# Mesocricetus auratus LOC101825739, Cytochrome b-c1 complex subunit 7

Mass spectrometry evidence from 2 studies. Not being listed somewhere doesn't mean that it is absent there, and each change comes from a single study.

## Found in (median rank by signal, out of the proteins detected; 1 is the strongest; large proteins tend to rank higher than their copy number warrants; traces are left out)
- inferior colliculus	#360 of 5000 (1 study)
- BHK-21 cells	#1200 of 7000 (1 study)

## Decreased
- hamster BHK-21 fibroblast cells | 4 °C cold exposure vs 37 °C | 1.4-fold (n=4)